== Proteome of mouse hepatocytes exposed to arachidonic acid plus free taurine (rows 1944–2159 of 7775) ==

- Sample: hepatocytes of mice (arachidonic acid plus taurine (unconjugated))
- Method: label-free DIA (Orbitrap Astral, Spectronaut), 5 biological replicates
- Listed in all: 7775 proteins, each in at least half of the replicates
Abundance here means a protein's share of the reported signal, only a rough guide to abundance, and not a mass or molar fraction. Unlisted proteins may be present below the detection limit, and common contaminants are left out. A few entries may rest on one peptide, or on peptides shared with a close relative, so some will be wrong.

1944. TRIO and F-actin-binding protein (Triobp)	36 ppm
1945. Alpha-soluble NSF attachment protein (Napa)	36 ppm
1946. Small COPII coat GTPase SAR1A (Sar1a)	36 ppm
1947. KAT8 regulatory NSL complex subunit 1-like protein (Kansl1l)	36 ppm
1948. Cystatin-B (Cstb)	36 ppm
1949. Retinol-binding protein 4 (Rbp4)	36 ppm
1950. 2-methoxy-6-polyprenyl-1,4-benzoquinol methylase, mitochondrial (Coq5)	36 ppm
1951. Serine/arginine repetitive matrix protein 1 (Srrm1)	36 ppm
1952. General vesicular transport factor p115 (Uso1)	36 ppm
1953. Protein SCO2 homolog, mitochondrial (Sco2)	36 ppm
1954. DNA-directed RNA polymerase II subunit RPB2 (Polr2b)	36 ppm
1955. Nicastrin (Ncstn)	35 ppm
1956. Eukaryotic translation initiation factor 1 (Eif1)	35 ppm
1957. Cytochrome c oxidase subunit 3 (mt-Co3)	35 ppm
1958. Guanine nucleotide-binding protein subunit alpha-13 (Gna13)	35 ppm
1959. Septin-10 (Septin10)	35 ppm
1960. DNA topoisomerase 2-beta (Top2b)	35 ppm
1961. Actin-related protein 2/3 complex subunit 5-like protein (Arpc5l)	35 ppm
1962. Peroxisomal ATPase PEX1 (Pex1)	35 ppm
1963. Flotillin-2 (Flot2)	35 ppm
1964. NPC intracellular cholesterol transporter 1 (Npc1)	35 ppm
1965. Acyl-Coenzyme A dehydrogenase family, member 12 (Acad12)	35 ppm
1966. Threonine--tRNA ligase 1, cytoplasmic (Tars1)	35 ppm
1967. Elongin-C (Eloc)	35 ppm
1968. Nicotinamide phosphoribosyltransferase (Nampt)	35 ppm
1969. Dedicator of cytokinesis protein 7 (Dock7)	35 ppm
1970. DNA ligase 3 (Lig3)	35 ppm
1971. Tapasin-related protein (Tapbpl)	35 ppm
1972. Complex I assembly factor TMEM126B, mitochondrial (Tmem126b)	35 ppm
1973. Metalloreductase STEAP3 (Steap3)	35 ppm
1974. SEC24 homolog D, COPII coat complex component (Sec24d)	35 ppm
1975. Vinexin (Sorbs3)	35 ppm
1976. Indoleamine 2,3-dioxygenase 2 (Ido2)	35 ppm
1977. Transmembrane 6 superfamily member 2 (Tm6sf2)	35 ppm
1978. DENN domain containing 4A (Dennd4a)	35 ppm
1979. E3 ubiquitin-protein ligase AMFR (Amfr)	35 ppm
1980. Aladin (Aaas)	35 ppm
1981. Tropomyosin alpha-4 chain (Tpm4)	35 ppm
1982. Vesicle-associated membrane protein 8 (Vamp8)	35 ppm
1983. Cleavage and polyadenylation specificity factor subunit 6 (Cpsf6)	35 ppm
1984. Serine protease inhibitor A3M (Serpina3m)	34 ppm
1985. Dual specificity tyrosine-phosphorylation-regulated kinase 1A (Dyrk1a)	34 ppm
1986. Small ribosomal subunit protein mS26 (Mrps26)	34 ppm
1987. Solute carrier family 4 (anion exchanger), member 1, adaptor protein (Slc4a1ap)	34 ppm
1988. Cytochrome P450 3A16 (Cyp3a16)	34 ppm
1989. Isochorismatase domain-containing protein 1 (Isoc1)	34 ppm
1990. Obg-like ATPase 1 (Ola1)	34 ppm
1991. Phospholipid scramblase 1 (Plscr1)	34 ppm
1992. Apoptosis inhibitor 5 (Api5)	34 ppm
1993. Syntaxin-4 (Stx4)	34 ppm
1994. Small ribosomal subunit protein bS21m (Mrps21)	34 ppm
1995. Vacuolar ATPase assembly integral membrane protein Vma21 (Vma21)	34 ppm
1996. Protein S100-A13 (S100a13)	34 ppm
1997. Eukaryotic translation initiation factor 3 subunit K (Eif3k)	34 ppm
1998. H/ACA ribonucleoprotein complex subunit 2 (Nhp2)	34 ppm
1999. Serine and arginine-rich splicing factor 11 (Srsf11)	34 ppm
2000. Retinol dehydrogenase 14 (Rdh14)	34 ppm
2001. Transmembrane protein 43 (Tmem43)	34 ppm
2002. Histidine-rich glycoprotein (Hrg)	34 ppm
2003. Small ribosomal subunit protein mS25 (Mrps25)	34 ppm
2004. Protein FAM210A (Fam210a)	34 ppm
2005. DnaJ homolog subfamily C member 25 (Dnajc25)	34 ppm
2006. Large ribosomal subunit protein bL33m (Mrpl33)	34 ppm
2007. Copper chaperone for superoxide dismutase (Ccs)	34 ppm
2008. Cytosolic 5'-nucleotidase 3A (Nt5c3a)	34 ppm
2009. FAST kinase domain-containing protein 2, mitochondrial (Fastkd2)	34 ppm
2010. Mitochondrial import receptor subunit TOM5 homolog (Tomm5)	34 ppm
2011. Small ubiquitin-related modifier 2 (Sumo2)	34 ppm
2012. CUGBP Elav-like family member 1 (Celf1)	33 ppm
2013. Cytochrome P450 26A1 (Cyp26a1)	33 ppm
2014. Ferredoxin-2, mitochondrial (Fdx2)	33 ppm
2015. Filamin-A (Flna)	33 ppm
2016. Broad substrate specificity ATP-binding cassette transporter ABCG2 (Abcg2)	33 ppm
2017. Extended synaptotagmin-1 (Esyt1)	33 ppm
2018. Alpha-2-macroglobulin-P (A2m)	33 ppm
2019. Translation factor Guf1, mitochondrial (Guf1)	33 ppm
2020. Collagen alpha-1(VI) chain (Col6a1)	33 ppm
2021. Vacuolar protein sorting-associated protein 26A (Vps26a)	33 ppm
2022. Bifunctional purine biosynthesis protein ATIC (Atic)	33 ppm
2023. 2'-5'-oligoadenylate synthase-like protein 1 (Oasl1)	33 ppm
2024. Histone-binding protein RBBP4 (Rbbp4)	33 ppm
2025. Dystroglycan 1 (Dag1)	33 ppm
2026. Syntaxin-binding protein 3 (Stxbp3)	33 ppm
2027. Threonine--tRNA ligase, mitochondrial (Tars2)	33 ppm
2028. Cordon-bleu protein-like 1 (Cobll1)	33 ppm
2029. Dihydroorotate dehydrogenase (quinone), mitochondrial (Dhodh)	33 ppm
2030. Pinin (Pnn)	33 ppm
2031. Epsin-1 (Epn1)	33 ppm
2032. Uncharacterized protein C2orf72 homolog (Q9CYS6)	33 ppm
2033. Cadherin-2 (Cdh2)	33 ppm
2034. Large ribosomal subunit protein mL49 (Mrpl49)	33 ppm
2035. SWI/SNF complex subunit SMARCC2 (Smarcc2)	33 ppm
2036. Cleavage stimulation factor subunit 2 (Cstf2)	33 ppm
2037. Vitamin K epoxide reductase complex subunit 1-like protein 1 (Vkorc1l1)	33 ppm
2038. Diphosphomevalonate decarboxylase (Mvd)	33 ppm
2039. Sorting nexin-9 (Snx9)	33 ppm
2040. Heterogeneous nuclear ribonucleoprotein H2 (Hnrnph2)	33 ppm
2041. Vacuolar protein sorting-associated protein 29 (Vps29)	33 ppm
2042. Sorbin and SH3 domain-containing protein 1 (Sorbs1)	32 ppm
2043. eIF5-mimic protein 2 (Bzw1)	32 ppm
2044. H-2 class I histocompatibility antigen, Q10 alpha chain (H2-Q10)	32 ppm
2045. Bone marrow stromal antigen 2 (Bst2)	32 ppm
2046. Ubiquitin recognition factor in ER-associated degradation protein 1 (Ufd1)	32 ppm
2047. TAF15 RNA polymerase II, TATA box binding protein (TBP)-associated factor (Taf15)	32 ppm
2048. Lysine--tRNA ligase (Kars1)	32 ppm
2049. Phosphatidylinositol 4-kinase alpha (Pi4ka)	32 ppm
2050. Large ribosomal subunit protein bL34m (Mrpl34)	32 ppm
2051. Methionine--tRNA ligase, cytoplasmic (Mars1)	32 ppm
2052. Ran GTPase-activating protein 1 (Rangap1)	32 ppm
2053. Tight junction protein 2 (Tjp2)	32 ppm
2054. Predicted gene, 56451 (Gm56451)	32 ppm
2055. Alpha-2-HS-glycoprotein (Ahsg)	32 ppm
2056. Isoleucine--tRNA ligase, cytoplasmic (Iars1)	32 ppm
2057. Phosphomannomutase 2 (Pmm2)	32 ppm
2058. Importin subunit alpha-4 (Kpna3)	32 ppm
2059. Progranulin (Grn)	32 ppm
2060. Tripartite motif-containing protein 14 (Trim14)	32 ppm
2061. Utrophin (Utrn)	32 ppm
2062. Sorting nexin-2 (Snx2)	32 ppm
2063. Mitochondrial import receptor subunit TOM34 (Tomm34)	32 ppm
2064. Aldo-keto reductase family 1 member B7 (Akr1b7)	32 ppm
2065. Transmembrane protease serine 6 (Tmprss6)	32 ppm
2066. Far upstream element-binding protein 1 (Fubp1)	32 ppm
2067. Mitochondrial coenzyme A diphosphatase NUDT8 (Nudt8)	32 ppm
2068. AFG1-like ATPase (Afg1l)	32 ppm
2069. Mitochondrial inner membrane m-AAA protease component paraplegin (Spg7)	32 ppm
2070. Neurolysin, mitochondrial (Nln)	32 ppm
2071. Casein kinase II subunit beta (Csnk2b)	32 ppm
2072. Scaffold protein ILK (Ilk)	32 ppm
2073. Ragulator complex protein LAMTOR3 (Lamtor3)	31 ppm
2074. AP-1 complex subunit mu-1 (Ap1m1)	31 ppm
2075. Acetyl-CoA acetyltransferase, cytosolic (Acat2)	31 ppm
2076. WD40 repeat-containing protein SMU1 (Smu1)	31 ppm
2077. Aquaporin-8 (Aqp8)	31 ppm
2078. Peroxisomal membrane protein PMP34 (Slc25a17)	31 ppm
2079. Nicotinamide/nicotinic acid mononucleotide adenylyltransferase 3 (Nmnat3)	31 ppm
2080. Ankyrin repeat and SOCS box protein 6 (Asb6)	31 ppm
2081. Clustered mitochondria protein homolog (Cluh)	31 ppm
2082. Large ribosomal subunit protein uL3m (Mrpl3)	31 ppm
2083. Proteasome subunit beta type-5 (Psmb5)	31 ppm
2084. Deoxynucleotidyltransferase terminal-interacting protein 2 (Dnttip2)	31 ppm
2085. Lipoyl amidotransferase LIPT1, mitochondrial (Lipt1)	31 ppm
2086. Adenosine 3'-phospho 5'-phosphosulfate transporter 1 (Slc35b2)	31 ppm
2087. Splicing factor 45 (Rbm17)	31 ppm
2088. Large ribosomal subunit protein mL64 (Gadd45gip1)	31 ppm
2089. Heat shock protein beta-8 (Hspb8)	31 ppm
2090. Dynamin-1-like protein (Dnm1l)	31 ppm
2091. ATP-binding cassette sub-family B member 6 (Abcb6)	31 ppm
2092. Kynurenine--oxoglutarate transaminase 1 (Kyat1)	31 ppm
2093. Dimethyladenosine transferase 1, mitochondrial (Tfb1m)	31 ppm
2094. Placenta-specific gene 8 protein (Plac8)	31 ppm
2095. Ras-related protein Rab-3D (Rab3d)	31 ppm
2096. NADH dehydrogenase [ubiquinone] 1 alpha subcomplex subunit 4-like 2 (Ndufa4l2)	31 ppm
2097. U6 snRNA-associated Sm-like protein LSm3 (Lsm3)	31 ppm
2098. Vacuolar protein sorting-associated protein 4B (Vps4b)	31 ppm
2099. Emopamil-binding protein-like (Ebpl)	31 ppm
2100. E3 ubiquitin-protein ligase synoviolin (Syvn1)	31 ppm
2101. General transcription factor 3C polypeptide 4 (Gtf3c4)	31 ppm
2102. Acyl-coenzyme A thioesterase 8 (Acot8)	31 ppm
2103. Deoxyribonuclease-2-alpha (Dnase2)	31 ppm
2104. Volume-regulated anion channel subunit LRRC8D (Lrrc8d)	31 ppm
2105. Apolipoprotein A-II (Apoa2)	31 ppm
2106. 3'-5' exoribonuclease HELZ2 (Helz2)	30 ppm
2107. Serine--tRNA ligase, cytoplasmic (Sars1)	30 ppm
2108. Eukaryotic translation initiation factor 5 (Eif5)	30 ppm
2109. Protein kinase C and casein kinase II substrate protein 3 (Pacsin3)	30 ppm
2110. Long-chain-fatty-acid--CoA ligase 4 (Acsl4)	30 ppm
2111. Carbonyl reductase [NADPH] 3 (Cbr3)	30 ppm
2112. Peptidyl-prolyl cis-trans isomerase FKBP4 (Fkbp4)	30 ppm
2113. Pre-mRNA-processing factor 6 (Prpf6)	30 ppm
2114. cAMP-dependent protein kinase catalytic subunit beta (Prkacb)	30 ppm
2115. Proteasome subunit beta type-7 (Psmb7)	30 ppm
2116. Probable arginine--tRNA ligase, mitochondrial (Rars2)	30 ppm
2117. 2'-5'-oligoadenylate synthase 1A (Oas1a)	30 ppm
2118. AP2-associated protein kinase 1 (Aak1)	30 ppm
2119. Small ribosomal subunit protein uS14 (Rps29)	30 ppm
2120. 5-oxoprolinase (Oplah)	30 ppm
2121. Protein phosphatase Mn(2+)-dependent 1K (Ppm1k)	30 ppm
2122. 14-3-3 protein eta (Ywhah)	30 ppm
2123. [Pyruvate dehydrogenase [acetyl-transferring]]-phosphatase 2, mitochondrial (Pdp2)	30 ppm
2124. Integrin alpha-5 (Itga5)	30 ppm
2125. Signal peptidase complex subunit 1 (Spcs1)	30 ppm
2126. BAG family molecular chaperone regulator 3 (Bag3)	30 ppm
2127. ATP synthase F(0) complex subunit a (Mtatp6)	30 ppm
2128. Apolipoprotein L 9b (Apol9b)	30 ppm
2129. Synaptosomal-associated protein 23 (Snap23)	30 ppm
2130. Selenocysteine-specific elongation factor (Eefsec)	30 ppm
2131. Protein disulfide isomerase Creld2 (Creld2)	30 ppm
2132. 28S rRNA (cytosine-C(5))-methyltransferase (Nop2)	30 ppm
2133. Beta-1,4-galactosyltransferase 1 (B4galt1)	30 ppm
2134. Cytokine-like nuclear factor N-PAC (Glyr1)	30 ppm
2135. Eukaryotic translation initiation factor 3 subunit G (Eif3g)	30 ppm
2136. Group XIIB secretory phospholipase A2-like protein (Pla2g12b)	30 ppm
2137. Cleavage stimulation factor subunit 3 (Cstf3)	30 ppm
2138. Chloride channel CLIC-like protein 1 (Clcc1)	30 ppm
2139. Membrane-bound acylglycerophosphatidylinositol O-acyltransferase MBOAT7 (Mboat7)	30 ppm
2140. Beta-hexosaminidase subunit alpha (Hexa)	30 ppm
2141. Coatomer subunit zeta-1 (Copz1)	30 ppm
2142. Transcriptional regulator protein Pur-beta (Purb)	30 ppm
2143. NADH dehydrogenase (ubiquinone) complex I, assembly factor 6 (Ndufaf6)	29 ppm
2144. Sulfotransferase 2A8 (Sult2a8)	29 ppm
2145. Chromobox protein homolog 3 (Cbx3)	29 ppm
2146. Lysosomal Pro-X carboxypeptidase (Prcp)	29 ppm
2147. Large ribosomal subunit protein bL20m (Mrpl20)	29 ppm
2148. Calcium-binding and spermatid-specific protein 1 (Cabs1)	29 ppm
2149. Coagulation factor V (F5)	29 ppm
2150. 60 kDa lysophospholipase (Aspg)	29 ppm
2151. Dihydropyrimidinase-related protein 2 (Dpysl2)	29 ppm
2152. Actin-related protein 2/3 complex subunit 1A (Arpc1a)	29 ppm
2153. Exportin-2 (Cse1l)	29 ppm
2154. Glutamine--tRNA ligase (Qars1)	29 ppm
2155. Desmoglein-2 (Dsg2)	29 ppm
2156. U6 snRNA-associated Sm-like protein LSm4 (Lsm4)	29 ppm
2157. Probable thioesterase PNKD (Pnkd)	29 ppm
2158. Stalled ribosome sensor GCN1 (Gcn1)	29 ppm
2159. Transmembrane protein 160 (Tmem160)	29 ppm